## Upstream stimulatory factor 1 (USF1) in Homo sapiens

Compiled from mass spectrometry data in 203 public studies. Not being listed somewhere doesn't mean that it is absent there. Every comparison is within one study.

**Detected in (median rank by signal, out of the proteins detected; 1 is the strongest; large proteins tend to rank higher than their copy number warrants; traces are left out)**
* Burkitt lymphoma tumor | #870 of 4900 (1 study)
* luminal progenitor cells | #1600 of 5800 (1 study)
* telencephalic organoids | #1900 of 5900 (1 study)
* SEM cells | #2400 of 8100 (1 study)
* CD4+ T cells | #2700 of 7700 (2 studies, 2600 to 2800)
* OPM-2 cells | #3000 of 8100 (1 study)
* Flp-In T-REx 293 cells | #3100 of 8300 (1 study)
* AML cells | #2700 of 6000 (1 study)
* SW1463 cells | #3400 of 8600 (1 study)
* KM12 cells | #3000 of 6700 (1 study)
* T-ALL cells | #3300 of 7500 (1 study)
* AMO-1 cells | #2800 of 5300 (1 study)
* LP-1 cells | #3400 of 8100 (1 study)
* A375R cells | #2900 of 5600 (1 study)
* BeWo b30 cells | #2400 of 4000 (1 study)
* neural progenitor cells | #3300 of 7300 (3 studies, 2200 to 5100)
* neutrophils | #2800 of 5000 (1 study)
* cancer cell lines | #3400 of 7300 (1 study)
* KM12C cells | #3300 of 6800 (1 study)
* peripheral blood mononuclear cells | #3300 of 6500 (2 studies, 3000 to 3500)
* PANC-1 cells | #3600 of 7800 (1 study)
* naive T cells | #3000 of 5400 (1 study)
* KM12SM cells | #3400 of 6700 (1 study)
* NB1 cells | #3800 of 8300 (2 studies, 3700 to 3900)
* acute myeloid leukemia cells | #2800 of 4300 (1 study)
* mobilized peripheral blood CD34+ cells | #3800 of 8300 (1 study)
* Merkel cell carcinoma xenograft tumor (Homo sapiens with Mus musculus) | #4400 of 11000 (1 study)
* TT cells | #3900 of 8100 (1 study)
* iPSC-derived cardiomyocytes | #4600 of 11000 (1 study)
* SUM159PT cells | #3600 of 6400 (1 study)
* THP-1 cells | #3500 of 6000 (5 studies, 2900 to 3700)
* A375 cells | #4000 of 8000 (5 studies, 1700 to 5700)
* leukemic stem/progenitor cells | #4000 of 7800 (1 study)
* RS4;11 cells | #3500 of 5800 (1 study)
* neurons | #3500 of 5800 (1 study)
* HEK293 Flp-In cells | #4200 of 8400 (1 study)
* embryonic stem cells | #3900 of 7200 (3 studies, 3500 to 5500)
* SW620 cells | #3800 of 6800 (1 study)
* OCI-Ly1 cells | #4100 of 7900 (1 study)
* THP-1 macrophages | #3200 of 4900 (1 study)
* MV4-11 cells | #4000 of 7400 (3 studies, 3600 to 5100)
* stem cell-derived islets | #3200 of 4700 (1 study)
* OVCAR-8 cells | #3800 of 6600 (1 study)
* DAOY cells | #3900 of 7000 (1 study)
* HEK293T cells | #4100 of 7700 (10 studies, middle half 3100 to 5200)
* double-positive cells | #3600 of 5800 (1 study)
* MOLM-13 cells | #4100 of 7600 (2 studies, 3900 to 4400)
* HT-29 cells | #4600 of 9400 (2 studies, 4500 to 4800)
* NT2-D1 cells | #3300 of 4800 (1 study)
* MD55A3 cells | #4200 of 7700 (1 study)
* QBI-293 cells | #4000 of 7000 (1 study)
* hESC-derived organoids | #4100 of 7200 (1 study)
* SKM-1 cells | #3800 of 6000 (1 study)
* iPSC-derived dopaminergic neurons | #4500 of 8800 (1 study)
* EOL-1 cells | #3700 of 5900 (1 study)
* Jurkat cells | #4200 of 7500 (5 studies, 3500 to 4500)
* Flp-In 293 cells | #4300 of 7700 (1 study)
* OCI-AML2 cells | #3800 of 6100 (1 study)
* MFM223 and MDA-MB-231 cells | #4100 of 6900 (1 study)
* Mono-Mac-6 cells | #3800 of 6000 (1 study)
* CD4+CCR6+ T cells | #3500 of 5000 (1 study)
* MCF7 cells | #4200 of 7200 (7 studies, 2800 to 6100)
* PL-21 cells | #3800 of 5700 (1 study)
* HEK293 cells | #4400 of 7700 (17 studies, middle half 3800 to 5000)
* iPSC-derived microglia | #4100 of 6700 (2 studies, 4000 to 4200)
* prostate cancer organoids | #4200 of 7100 (1 study)
* OCI-AML5 cells | #3800 of 5900 (1 study)
* HFFF2 cells (Homo sapiens with Human betaherpesvirus 5) | #4100 of 6800 (1 study)
* ovarian tumor | #4700 of 8900 (1 study)
* LS174T cells | #3900 of 6000 (1 study)
* neural stem cells | #4600 of 8400 (2 studies, 3700 to 5500)
* melanoma | #4300 of 7400 (2 studies, 3800 to 4800)
* memory T cells | #3700 of 5500 (1 study)
* COR-L24 cells | #4600 of 8500 (1 study)
* HMy2.C1R cells | #4400 of 7700 (1 study)
* 22Rv1 cells | #4300 of 7300 (1 study)
* fibroblasts (Homo sapiens with Murine respirovirus) | #4300 of 7300 (1 study)
* HCT116 cells | #4600 of 8300 (3 studies, 4500 to 7500)
* BT-474 cells | #4400 of 7300 (2 studies, 3300 to 5500)
* K562 cells | #4400 of 7500 (8 studies, middle half 4000 to 4800)
* iPSC-derived neural cells | #4600 of 8300 (1 study)
* Ewing sarcoma xenograft tumors (Homo sapiens with Mus musculus) | #3800 of 5600 (1 study)
* MM6 cells | #4000 of 5900 (1 study)
* MDA-MB-231 cells | #4100 of 6400 (8 studies, middle half 3000 to 5300)
* OCI-AML3 cells | #4000 of 6000 (1 study)
* SIG-M5 cells | #4000 of 5800 (1 study)
* HAP1 cells | #4500 of 7600 (3 studies, 3500 to 4600)
* RC-K8 cells | #4600 of 7800 (1 study)
* embryoid bodies | #4500 of 7200 (1 study)
* T47D cells | #4000 of 5800 (2 studies, 3200 to 4800)
* KG-1a cells | #4100 of 6000 (1 study)
* colorectal tumor | #5300 of 10000 (1 study)
* RKO cells | #4500 of 7300 (2 studies, 4300 to 4800)
* SW480 cells | #4800 of 8000 (2 studies, 3900 to 5700)
* Huh7 cells (Homo sapiens with Severe acute respiratory syndrome coronavirus 2) | #4600 of 7600 (1 study)
* NALM-6 cells | #4800 of 8100 (1 study)
* A549 cells | #4800 of 8000 (5 studies, 4500 to 6300)
* fibroblasts | #4600 of 7500 (2 studies, 4600 to 4700)
* HT-1080 cells | #4900 of 8500 (2 studies, 4700 to 5200)
* SK-N-BE(2) cells | #4400 of 6800 (2 studies, 4100 to 4700)
* Huh7 cells | #4700 of 7600 (5 studies, 3100 to 7100)
* trophectoderm-like cells | #5000 of 8600 (1 study)
* induced pluripotent stem cells | #4800 of 7900 (7 studies, 3300 to 6300)
* HFFF2 cells | #4400 of 6700 (1 study)
* CD34+ hematopoietic stem/progenitor cells | #4500 of 7000 (1 study)
* TEX cells | #4500 of 6800 (1 study)
* A549 cells (Homo sapiens with Influenza A virus) | #5100 of 8800 (2 studies, 4400 to 5900)
* breast | #4700 of 7300 (1 study)
* DLD-1 cells | #5300 of 9300 (2 studies, 5200 to 5400)
* MM.1S cells | #4800 of 7600 (2 studies, 4000 to 5600)
* SH-SY5Y cells | #5100 of 8700 (5 studies, 1500 to 6000)
* iPSC-derived macrophages | #5300 of 9100 (1 study)
* lymphoma cell lines | #5300 of 9100 (1 study)
* Calu-3 cells | #4800 of 7400 (1 study)
* Ramos cells | #4500 of 6600 (1 study)
* 1BR3-hTERT cells | #4800 of 7400 (1 study)
* MEL202 R625G-DEG cells | #5000 of 7900 (1 study)
* A2780 cells | #4800 of 7300 (1 study)
* OV231 cells | #4800 of 7200 (1 study)
* H460 cells | #4600 of 6500 (1 study)
* microglia | #4800 of 7200 (1 study)
* EBC-1 cells | #4800 of 7100 (1 study)
* 293T cells (Homo sapiens with Severe acute respiratory syndrome coronavirus 2) | #4900 of 7600 (1 study)
* Calu-3 cells (Homo sapiens with Severe acute respiratory syndrome coronavirus 2) | #4900 of 7500 (2 studies, 4900 to 5000)
* 293T cells | #5000 of 7600 (1 study)
* kidney tubular epithelial cells | #5500 of 9200 (1 study)
* MDA-MB-468 cells | #6000 of 11000 (1 study)
* Ishikawa cells | #4700 of 6800 (1 study)
* PSN1 cells | #5500 of 8900 (1 study)
* Caco-2 cells (Homo sapiens with Severe acute respiratory syndrome coronavirus 2) | #5000 of 7400 (1 study)
* LM2 cells | #5100 of 7400 (1 study)
* LNCaP cells | #5500 of 8800 (1 study)
* glioblastoma cells | #5500 of 8700 (2 studies, 4900 to 6200)
* Caco-2 cells | #5100 of 7400 (1 study)
* cholangiocytes | #5200 of 7500 (1 study)
* BT-20 cells | #5400 of 8100 (1 study)
* induced neurons | #5300 of 7600 (1 study)
* lung | #6000 of 9800 (2 studies, 6000 to 6100)
* PC-3 cells | #5800 of 9000 (1 study)
* Mast97 cells | #5700 of 8700 (1 study)
* lentoid bodies | #5800 of 8700 (1 study)
* HepG2 cells | #5700 of 8500 (3 studies, 5300 to 5900)
* HaCaT cells | #5900 of 9000 (2 studies, 5200 to 6600)
* MAST109 cells | #5800 of 8700 (1 study)
* prostate cancer cells | #6200 of 9600 (1 study)
* NCI-H660 cells | #6200 of 9500 (1 study)
* KCNR cells | #6000 of 8700 (1 study)
* LS180 cells | #7300 of 11000 (1 study)

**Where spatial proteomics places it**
* nucleus | NCI-H1568 cells, NCI-H2009 cells, HEK293 cells
* nucleus, including speckles | HCC827 cells, MCF7 cells

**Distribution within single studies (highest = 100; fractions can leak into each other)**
* haematopoietic and lymphoid cancer cell lines 100, bone cancer cell lines 67, esophagus cancer cell lines 63, urinary tract cancer cells 63, down to pleura cancer cell lines 24
* HCC1187 cells 100, HCC70 cells 73, HCC1954 cells 63, HCC1569 cells 63, down to BT-549 cells 49
* TT cells 100, COR-L24 cells 59, SU.86.86 cells 10, KYSE-270 cells 7
* fractions of neural stem cells: nucleus 100, whole 41, cytosol 14

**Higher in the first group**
* human GSC456 glioblastoma stem cells | YRDC knockdown vs control knockdown, both in high threonine medium | 1.4x (n=4)
* human HEK293T cells | chronic heat stress 39 °C for 1 day vs 37 °C, wild type | 1.7x (n=3)
* human HMC3 microglial cells | Torin2 (24 h) vs DMSO | 1.5x (n=3)
* H9 human embryonic stem cells differentiating into induced neurons by NGN2 induction | day 1 vs day 0 of neuronal differentiation | 1.4x (n=2)
* H9 human embryonic stem cells differentiating into induced neurons by NGN2 induction | day 8 vs day 0 of neuronal differentiation | 1.4x (n=2)
* H9 human embryonic stem cells differentiating into induced neurons by NGN2 induction | day 10 vs day 0 of neuronal differentiation | 1.4x (n=2)
* H9 human embryonic stem cells differentiating into induced neurons by NGN2 induction | day 12 vs day 0 of neuronal differentiation | 1.6x (n=2)
* human induced pluripotent stem cells 201B7 vs human dermal fibroblasts HDF1388 in culture | iPSC 201B7 vs parental dermal fibroblasts | quantified only in iPSC (n=3)
* human iPSC-derived (KOLF2.1J) neurons differentiated for 21 days | HSV-1 (MOI 1, 5 days) vs mock infection | 2.2x (n=3)
* human Ff-I01 iPSCs differentiated into hepatocyte-like cells in 2D culture | day 7 of differentiation vs day 0 iPSCs | 1.5x (n=3)
* human MCF-7 breast cancer cells | FGF2 (24 h) vs control | quantified only in FGF2 24 h (n=3)

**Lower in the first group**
* primary B cells isolated from human peripheral blood and cultured | EBV infection (2 days) vs uninfected | 1.7x (n=3)
* primary B cells isolated from human peripheral blood and cultured | EBV infection (4 days) vs uninfected | 1.7x (n=3)
* primary B cells isolated from human peripheral blood and cultured | EBV infection (7 days) vs uninfected | 1.8x (n=3)
* primary B cells isolated from human peripheral blood and cultured | EBV infection (14 days) vs uninfected | 2x (n=3)
* primary B cells isolated from human peripheral blood and cultured | EBV infection (28 days) vs uninfected | 1.8x (n=3)
* surgically resected breast tissue from patients with triple-negative breast cancer | triple-negative breast tumor vs matched adjacent non-tumor tissue | 2x (n=9)
* human HCC827 lung adenocarcinoma cells | gefitinib-resistant HCC827/GR vs parental HCC827 | 1.5x (n=3)
* human hiPSC-derived Ngn2-induced neurons vs human hiPSCs | Ngn2-induced neurons (18 days) vs hiPSCs | 3.5x (n=2)
* human iPSC-derived cells carrying doxycycline-inducible NGN2, cultured feeder-free | day 7 of neuronal induction vs undifferentiated iPSCs | 2.8x (n=3)
* human iPSC-derived cells carrying doxycycline-inducible NGN2, cultured feeder-free | day 14 of neuronal induction vs undifferentiated iPSCs | 2.7x (n=3)
* human KOLF2.1J iPSCs differentiated into neurons in culture | day 21 of neuronal differentiation vs undifferentiated iPSCs | 1.8x (n=5)
* human KOLF2.1J iPSCs differentiated into neurons in culture | day 28 of neuronal differentiation vs undifferentiated iPSCs | 2.2x (n=5)
* human Ff-I01 iPSCs differentiated into hepatocyte-like cells in 2D culture | day 21 of differentiation vs day 0 iPSCs | 1.7x (n=3)
* human MDA-MB-231 breast cancer cells | palbociclib (7 days) vs DMSO, in serum-containing medium | 1.6x (n=2)
* human MDA-MB-231 breast cancer cells | palbociclib (7 days) vs DMSO, serum-free medium for the last 24 h | 1.6x (n=3)
* pancreatic cells differentiated in vitro from human embryonic stem cell line HUES8 | day 59 duct-like organoids vs day 13 pancreatic progenitors | 1.5x (n=3)
* human SKOV3-IP1 ovarian cancer cells | 500 nM decitabine vs untreated | 2.5x (n=3)
* PMA-differentiated human THP-1 macrophages | MVA infection (12 h) vs mock-infected (12 h) | 1.5x (n=2)
* PMA-differentiated human THP-1 macrophages | MVA infection with cytosine arabinoside (12 h) vs mock-infected (12 h) | 1.4x (n=2)
* human WERI-RB1 retinoblastoma cells | etoposide-resistant WERI-ETOR vs parental WERI-RB1 | 1.7x (n=5)
* human WI-38 fibroblast cells | aging vs control | 2.1x

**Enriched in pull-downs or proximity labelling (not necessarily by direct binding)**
* streptavidin-bead pull-downs from human HEK293T cell lysate | nucleosome pull-down vs empty beads | 11x (n=3)
* streptavidin-bead pull-downs from human HEK293T cell lysate | chromatosome (unmodified H1.2) pull-down vs empty beads | 9.1x (n=3)
* DNA-bait pull-downs from extracts of human acute leukemia cells | wild-type consensus motif bait vs mutated consensus motif bait | 8.6x (n=4)
* nucleic acid affinity pull-downs from lysates of human THP-1 cells | double-stranded ISD vs single-stranded ISD DNA | quantified only in dsISD DNA (n=3)

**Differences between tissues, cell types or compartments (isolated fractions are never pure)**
* Homo sapiens CD4+ T cells | nucleus vs cytosol, resting cells | 11x higher (n=3)
* Homo sapiens HEK293F cells | nuclear fraction vs cytoplasmic fraction | 5.7x higher (n=4)
* human neural stem cells | nucleus vs whole cell input | 2.4x higher (n=4)
* human neural stem cells | nucleus vs cytosol | 6.4x higher (n=4)

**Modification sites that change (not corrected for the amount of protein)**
* S186 phosphorylation (P22415): human pluripotent stem cells differentiating into cerebral organoids | 8 days vs 0 min of differentiation | 1.4x higher (n=4)